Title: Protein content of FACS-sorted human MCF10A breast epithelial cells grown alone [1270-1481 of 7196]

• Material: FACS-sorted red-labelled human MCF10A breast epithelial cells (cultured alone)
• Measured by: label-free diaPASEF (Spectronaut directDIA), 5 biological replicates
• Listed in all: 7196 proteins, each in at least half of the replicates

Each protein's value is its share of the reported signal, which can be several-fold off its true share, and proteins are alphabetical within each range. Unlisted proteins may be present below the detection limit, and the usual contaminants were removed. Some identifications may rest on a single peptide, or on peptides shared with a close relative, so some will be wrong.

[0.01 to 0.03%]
• AASS [Q9UDR5]
• ABCC1 [P33527]
• ABCC3 [O15438]
• ABHD10 [Q9NUJ1]
• ACIN1 [Q9UKV3]
• ACTR1B [P42025]
• ACTR3B [Q9P1U1]
• ACY1 [Q03154]
• AGTRAP [Q6RW13]
• ALDOC [P09972]
• AP2A1 [O95782]
• AP3B1 [O00203]
• AP3D1 [O14617]
• ARF6 [P62330]
• ARFIP1 [P53367]
• ARHGEF1 [Q92888]
• ATP2B1 [P20020]
• ATP5MF [P56134]
• ATP5MK [Q96IX5]
• ATP6V1H [Q9UI12]
• AURKAIP1 [Q9NWT8]
• BCAT2 [O15382]
• BDH1 [Q02338]
• BOP1 [Q14137]
• BRIX1 [Q8TDN6]
• BROX [Q5VW32]
• CALM1/CALM2/CALM3 [P0DP23]
• CAMK2D [Q13557]
• CARM1 [Q86X55]
• CASP1 [P29466]
• CAT [P04040]
• CCDC124 [Q96CT7]
• CD109 [Q6YHK3]
• CHD4 [Q14839]
• CISD2 [Q8N5K1]
• CKAP5 [Q14008]
• CLPP [Q16740]
• CLUH [O75153]
• CNBP [P62633]
• COPG2 [Q9UBF2]
• COPS2 [P61201]
• COPS7A [Q9UBW8]
• COPZ1 [P61923]
• COX7A2L [O14548]
• CPT1A [P50416]
• CSDE1 [O75534]
• CSK [P41240]
• CSNK1A1 [P48729]
• CTNNB1 [P35222]
• CTSZ [Q9UBR2]
• CUL1 [Q13616]
• CUL4A [Q13619]
• CUL4B [Q13620]
• CYB5R1 [Q9UHQ9]
• CYFIP1 [Q7L576]
• DAZAP1 [Q96EP5]
• DBN1 [Q16643]
• DDX18 [Q9NVP1]
• DDX42 [Q86XP3]
• DHRS7 [Q9Y394]
• DIS3 [Q9Y2L1]
• DNAJC7 [Q99615]
• DYNC1LI2 [O43237]
• EHD1 [Q9H4M9]
• EHD2 [Q9NZN4]
• EHD4 [Q9H223]
• EIF2AK2 [P19525]
• EIF2B4 [Q9UI10]
• EIF2B5 [Q13144]
• ELOB [Q15370]
• EPCAM [P16422]
• ERI3 [O43414]
• ESYT2 [A0FGR8]
• FAF2 [Q96CS3]
• FAH [P16930]
• FAM120A [Q9NZB2]
• GALNT2 [Q10471]
• GATD3 [P0DPI2]
• GBE1 [Q04446]
• GCDH [Q92947]
• GCSH [P23434]
• GLG1 [Q92896]
• GRPEL1 [Q9HAV7]
• GSTK1 [Q9Y2Q3]
• H1-2 [P16403]
• HEXA [P06865]
• HIBADH [P31937]
• HK2 [P52789]
• HMGB2 [P26583]
• HMGCS1 [Q01581]
• HMGN1 [P05114]
• IMP4 [Q96G21]
• ITGA2 [P17301]
• KCTD18 [Q6PI47]
• KPNA2 [P52292]
• LARS2 [Q15031]
• LRBA [P50851]
• LRRFIP1 [Q32MZ4]
• MAL2 [Q969L2]
• MBNL1 [Q9NR56]
• MCM5 [P33992]
• MEF2D [Q14814]
• MFSD10 [Q14728]
• MICOS10 [Q5TGZ0]
• MIPEP [Q99797]
• MMP14 [P50281]
• MOV10 [Q9HCE1]
• MRPL11 [Q9Y3B7]
• MRPL13 [Q9BYD1]
• MRPL24 [Q96A35]
• MRPL38 [Q96DV4]
• MRPL39 [Q9NYK5]
• MRPL41 [Q8IXM3]
• MRPL44 [Q9H9J2]
• MRPL46 [Q9H2W6]
• MRPL58 [Q14197]
• MRPL9 [Q9BYD2]
• MRPS16 [Q9Y3D3]
• MRPS18B [Q9Y676]
• MRPS31 [Q92665]
• MT-ATP6 [P00846]
• MTREX [P42285]
• MYL6 [P60660]
• NAA16 [Q6N069]
• NAP1L1 [P55209]
• NCK1 [P16333]
• NDUFB6 [O95139]
• NDUFS7 [O75251]
• NDUFV1 [P49821]
• NDUFV3 [P56181]
• NFKB2 [Q00653]
• NHERF1 [O14745]
• NUDT21 [O43809]
• NUMA1 [Q14980]
• NUP107 [P57740]
• NUP188 [Q5SRE5]
• NUP205 [Q92621]
• NUP98 [P52948]
• NUTF2 [P61970]
• OXA1L [Q15070]
• P4HA1 [P13674]
• PACSIN2 [Q9UNF0]
• PCCB [P05166]
• PDE12 [Q6L8Q7]
• PDLIM7 [Q9NR12]
• PDXK [O00764]
• PFAS [O15067]
• PGM3 [O95394]
• PGRMC2 [O15173]
• PNN [Q9H307]
• POLR1C [O15160]
• POTEF [A5A3E0]
• PPME1 [Q9Y570]
• PRPF31 [Q8WWY3]
• PRRC2C [Q9Y520]
• PSME3 [P61289]
• PSMG2 [Q969U7]
• PSPC1 [Q8WXF1]
• PSPH [P78330]
• PTGES2 [Q9H7Z7]
• RAB34 [Q9BZG1]
• RAE1 [P78406]
• RBM17 [Q96I25]
• RCN1 [Q15293]
• RHOA [P61586]
• RPL22L1 [Q6P5R6]
• RRM1 [P23921]
• RTRAF [Q9Y224]
• S100A16 [Q96FQ6]
• SART3 [Q15020]
• SCARB2 [Q14108]
• SDCBP [O00560]
• SEC24C [P53992]
• SERPINB1 [P30740]
• SH3GL1 [Q99961]
• SLC12A2 [P55011]
• SMC2 [O95347]
• SMC3 [Q9UQE7]
• SMU1 [Q2TAY7]
• SNRPC [P09234]
• SNX17 [Q15036]
• SNX3 [O60493]
• SNX6 [Q9UNH7]
• SPG7 [Q9UQ90]
• STAT1 [P42224]
• SUMO1 [P63165]
• SUPT5H [O00267]
• TBCA [O75347]
• TEX264 [Q9Y6I9]
• THEM6 [Q8WUY1]
• THOP1 [P52888]
• TIMM21 [Q9BVV7]
• TJP2 [Q9UDY2]
• TP53BP1 [Q12888]
• TPD52 [P55327]
• TPP2 [P29144]
• TSFM [P43897]
• U2SURP [O15042]
• UBE2E3 [Q969T4]
• UBLCP1 [Q8WVY7]
• UFL1 [O94874]
• UQCR10 [Q9UDW1]
• USP7 [Q93009]
• USP9X [Q93008]
• UTP18 [Q9Y5J1]
• UTP20 [O75691]
• WDR3 [Q9UNX4]
• WDR43 [Q15061]
• XRN2 [Q9H0D6]
• ZFR [Q96KR1]
• ZNF622 [Q969S3]
• ZYX [Q15942]